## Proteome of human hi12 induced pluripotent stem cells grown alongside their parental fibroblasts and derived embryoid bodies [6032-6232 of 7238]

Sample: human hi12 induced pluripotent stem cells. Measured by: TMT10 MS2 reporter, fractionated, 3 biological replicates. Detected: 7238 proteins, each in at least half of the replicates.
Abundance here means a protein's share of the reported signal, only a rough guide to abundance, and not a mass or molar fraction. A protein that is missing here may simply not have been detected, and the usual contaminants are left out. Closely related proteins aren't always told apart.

gene_name	protein	abundance (ppm)
DNLZ	DNL-type zinc finger protein	15
DCAKD	Dephospho-CoA kinase domain-containing protein	15
BLOC1S2	Biogenesis of lysosome-related organelles complex 1 subunit 2	15
REST	RE1-silencing transcription factor	15
PSMC3IP	Homologous-pairing protein 2 homolog	15
GPC6	Glypican-6	15
SLC25A46	Mitochondrial outer membrane protein SLC25A46	15
RBMS2	RNA-binding motif, single-stranded-interacting protein 2	15
TCEA2	Transcription elongation factor A protein 2	15
CREB1	Cyclic AMP-responsive element-binding protein 1	15
YRDC	Threonylcarbamoyl-AMP synthase	15
OVCA2	Esterase OVCA2	15
PPP1R13B	Apoptosis-stimulating of p53 protein 1	15
PAGR1	PAXIP1-associated glutamate-rich protein 1	15
ZDHHC13	Palmitoyltransferase ZDHHC13	15
USP3	Ubiquitin carboxyl-terminal hydrolase 3	15
MRPS24	Small ribosomal subunit protein uS3m	15
CCDC32	Coiled-coil domain-containing protein 32	15
SCAPER	S phase cyclin A-associated protein in the endoplasmic reticulum	15
CYLD	Ubiquitin carboxyl-terminal hydrolase CYLD	15
SLC7A6OS	Probable RNA polymerase II nuclear localization protein SLC7A6OS	15
HRH1	Histamine H1 receptor	15
FBXW2	F-box/WD repeat-containing protein 2	15
BBX	HMG box transcription factor BBX	15
NRAS	GTPase NRas	15
LRP1B	Low-density lipoprotein receptor-related protein 1B	15
ADGRL3	Adhesion G protein-coupled receptor L3	15
MLLT1	Protein ENL	15
TEFM	Transcription elongation factor, mitochondrial	15
RAB4A	Ras-related protein Rab-4A	15
TRIM44	Tripartite motif-containing protein 44	15
OGFOD2	2-oxoglutarate and iron-dependent oxygenase domain-containing protein 2	15
PIGA	Phosphatidylinositol N-acetylglucosaminyltransferase subunit A	15
NOMO1	BOS complex subunit NOMO1	15
SLC1A1	Excitatory amino acid transporter 3	15
CMTM6	CKLF-like MARVEL transmembrane domain-containing protein 6	15
TUSC3	Dolichyl-diphosphooligosaccharide--protein glycosyltransferase subunit TUSC3	15
PPFIBP2	Liprin-beta-2	15
FAM111A	Serine protease FAM111A	15
BNC2	Zinc finger protein basonuclin-2	15
CHFR	E3 ubiquitin-protein ligase CHFR	15
WDTC1	WD and tetratricopeptide repeats protein 1	15
ZNF428	Zinc finger protein 428	15
KAT6B	Histone acetyltransferase KAT6B	15
FRMD8	FERM domain-containing protein 8	15
PIGQ	Phosphatidylinositol N-acetylglucosaminyltransferase subunit Q	15
AFG2B	ATPase family gene 2 protein homolog B	15
MTARC2	Mitochondrial amidoxime reducing component 2	15
BLOC1S6	Biogenesis of lysosome-related organelles complex 1 subunit 6	15
KLHDC4	Kelch domain-containing protein 4	15
DVL1P1/DVL1	Putative segment polarity protein dishevelled homolog DVL1P1	15
FRMD6	FERM domain-containing protein 6	15
PIK3C2B	Phosphatidylinositol 4-phosphate 3-kinase C2 domain-containing subunit beta	15
CAPN7	Calpain-7	15
TIMP2	Metalloproteinase inhibitor 2	15
RNF10	E3 ubiquitin-protein ligase RNF10	15
NPR2/NPR1	Atrial natriuretic peptide receptor 2	15
STAMBPL1	AMSH-like protease	15
METTL9	Protein-L-histidine N-pros-methyltransferase	15
PSTPIP2	Proline-serine-threonine phosphatase-interacting protein 2	15
CHKB	Choline/ethanolamine kinase	15
ZFAND3	AN1-type zinc finger protein 3	15
NAT1	Arylamine N-acetyltransferase 1	15
ZNF12	Zinc finger protein 12	15
GNA12	Guanine nucleotide-binding protein subunit alpha-12	15
TMEM63B	Mechanosensitive cation channel TMEM63B	15
DSTYK	Dual serine/threonine and tyrosine protein kinase	15
MSL1	Male-specific lethal 1 homolog	15
CPT1A	Carnitine O-palmitoyltransferase 1, liver isoform	15
GPRC5B	G-protein coupled receptor family C group 5 member B	15
SESN3	Sestrin-3	15
EMC3	ER membrane protein complex subunit 3	15
PTCD2	Pentatricopeptide repeat-containing protein 2, mitochondrial	15
TRIM13	E3 ubiquitin-protein ligase TRIM13	15
CDCA7	Cell division cycle-associated protein 7	15
SLC35F6	Solute carrier family 35 member F6	15
ARL15	ADP-ribosylation factor-like protein 15	15
SAMD4A	Protein Smaug homolog 1	14
ARPC1B	Actin-related protein 2/3 complex subunit 1B	14
MCL1	Induced myeloid leukemia cell differentiation protein Mcl-1	14
MAML1	Mastermind-like protein 1	14
WASHC2A	WASH complex subunit 2A	14
IFNGR1	Interferon gamma receptor 1	14
STIM1	Stromal interaction molecule 1	14
ARHGAP42	Rho GTPase-activating protein 42	14
MEF2D	Myocyte-specific enhancer factor 2D	14
NEDD4	E3 ubiquitin-protein ligase NEDD4	14
PLPPR3	Phospholipid phosphatase-related protein type 3	14
CXCL12	Stromal cell-derived factor 1	14
SMURF2	E3 ubiquitin-protein ligase SMURF2	14
ARHGEF26	Rho guanine nucleotide exchange factor 26	14
C1GALT1C1	C1GALT1-specific chaperone 1	14
BRD9	Bromodomain-containing protein 9	14
SYPL1	Synaptophysin-like protein 1	14
TTPAL	Alpha-tocopherol transfer protein-like	14
ARK2N	Protein ARK2N	14
ATG4C	Cysteine protease ATG4C	14
CAMKMT	Calmodulin-lysine N-methyltransferase	14
ADISSP	Adipose-secreted signaling protein	14
ANKIB1	Ankyrin repeat and IBR domain-containing protein 1	14
ZFX	Zinc finger X-chromosomal protein	14
S100A16	Protein S100-A16	14
B3GALT6	Beta-1,3-galactosyltransferase 6	14
TTC13	Tetratricopeptide repeat protein 13	14
GPATCH2	G patch domain-containing protein 2	14
RNASEL	2-5A-dependent ribonuclease	14
EEPD1	Endonuclease/exonuclease/phosphatase family domain-containing protein 1	14
MARK1	Serine/threonine-protein kinase MARK1	14
Mgu	Uroporphyrinogen-III synthase	14
ATG9A	Autophagy-related protein 9A	14
FAAP100	Fanconi anemia core complex-associated protein 100	14
GDPD1	Lysophospholipase D GDPD1	14
DDR2	Discoidin domain-containing receptor 2	14
GCAT	2-amino-3-ketobutyrate coenzyme A ligase, mitochondrial	14
CHD3	Chromodomain-helicase-DNA-binding protein 3	14
SYDE1	Rho GTPase-activating protein SYDE1	14
FLYWCH2	FLYWCH family member 2	14
LARP1B	La-related protein 1B	14
IPO13	Importin-13	14
TUBB4A	Tubulin beta-4A chain	14
ZDBF2	DBF4-type zinc finger-containing protein 2	14
TMEM38B	Trimeric intracellular cation channel type B	14
STON2	Stonin-2	14
ZFYVE9	Zinc finger FYVE domain-containing protein 9	14
PIAS4	E3 SUMO-protein ligase PIAS4	14
ABCD4	Lysosomal cobalamin transporter ABCD4	14
CHPF	Chondroitin sulfate synthase 2	14
DERPC	Decreased expression in renal and prostate cancer protein	14
DTWD2	tRNA-uridine aminocarboxypropyltransferase 2	14
MT1X	Metallothionein-1X	14
CLEC11A	C-type lectin domain family 11 member A	14
SLC27A1	Long-chain fatty acid transport protein 1	14
NFKBIB	NF-kappa-B inhibitor beta	14
SMARCA2	SWI/SNF-related matrix-associated actin-dependent regulator of chromatin subfamily A member 2	14
TIMM29	Mitochondrial import inner membrane translocase subunit Tim29	14
ARL2BP	ADP-ribosylation factor-like protein 2-binding protein	14
MIPOL1	Mirror-image polydactyly gene 1 protein	14
LIPT2	Octanoyl-[acyl-carrier-protein]:protein N-octanoyltransferase LIPT2, mitochondrial	14
ATXN1L	Ataxin-1-like	14
FTSJ1	tRNA (cytidine(32)/guanosine(34)-2'-O)-methyltransferase	14
RAB31	Ras-related protein Rab-31	14
AZGP1	Zinc-alpha-2-glycoprotein	14
NOL12	Nucleolar protein 12	14
LOXL4	Lysyl oxidase homolog 4	14
STK25	Serine/threonine-protein kinase 25	14
COMMD6	COMM domain-containing protein 6	14
AXL	Tyrosine-protein kinase receptor UFO	14
TMEM41B	Transmembrane protein 41B	14
VPS13A	Intermembrane lipid transfer protein VPS13A	14
UBA7	Ubiquitin-like modifier-activating enzyme 7	14
DYSF	Dysferlin	14
PTAR1	Protein prenyltransferase alpha subunit repeat-containing protein 1	14
SECISBP2L	Selenocysteine insertion sequence-binding protein 2-like	14
JUNB	Transcription factor JunB	14
ITFG2	KICSTOR complex protein ITFG2	14
WDR35	WD repeat-containing protein 35	14
RFX5	DNA-binding protein RFX5	14
MCC	Colorectal mutant cancer protein	14
MLYCD	Malonyl-CoA decarboxylase, mitochondrial	14
SIAE	Sialate O-acetylesterase	14
CIBAR1	CBY1-interacting BAR domain-containing protein 1	14
EPHB2	Ephrin type-B receptor 2	14
MCUB	Calcium uniporter regulatory subunit MCUb, mitochondrial	14
ATN1	Atrophin-1	14
YIPF3	Protein YIPF3	14
CUTC	Copper homeostasis protein cutC homolog	14
RASSF2	Ras association domain-containing protein 2	14
AMOT	Angiomotin	14
RAB2B	Ras-related protein Rab-2B	14
HDAC3	Histone deacetylase 3	14
CA3	Carbonic anhydrase 3	14
INPP5K	Inositol polyphosphate 5-phosphatase K	13
ID3	DNA-binding protein inhibitor ID-3	13
GGT1/GGT3P/GGT2P	Glutathione hydrolase 1 proenzyme	13
VPS37A	Vacuolar protein sorting-associated protein 37A	13
FARP2	FERM, ARHGEF and pleckstrin domain-containing protein 2	13
DYNC2I1	Cytoplasmic dynein 2 intermediate chain 1	13
SCARF2	Scavenger receptor class F member 2	13
APBB1	Amyloid beta precursor protein binding family B member 1	13
COQ9	Ubiquinone biosynthesis protein COQ9, mitochondrial	13
NDUFV3	NADH dehydrogenase [ubiquinone] flavoprotein 3, mitochondrial	13
PDSS2	All trans-polyprenyl-diphosphate synthase PDSS2	13
CDO1	Cysteine dioxygenase type 1	13
CCDC14	Coiled-coil domain-containing protein 14	13
LSAMP	Limbic system-associated membrane protein	13
MYADM	Myeloid-associated differentiation marker	13
HS2ST1	Heparan sulfate 2-O-sulfotransferase 1	13
MIDEAS	Mitotic deacetylase-associated SANT domain protein	13
TAX1BP3	Tax1-binding protein 3	13
WRAP53	Telomerase Cajal body protein 1	13
SMIM12	Small integral membrane protein 12	13
BRI3BP	BRI3-binding protein	13
TSPAN3	Tetraspanin-3	13
YIF1A	Protein YIF1A	13
SRR	Serine racemase	13
DTNBP1	Dysbindin	13
ZNF362	Zinc finger protein 362	13
MGST3	Glutathione S-transferase 3, mitochondrial	13
ISG15	Ubiquitin-like protein ISG15	13
MYH11	Myosin-11	13
MAPDA	N6-Methyl-AMP deaminase	13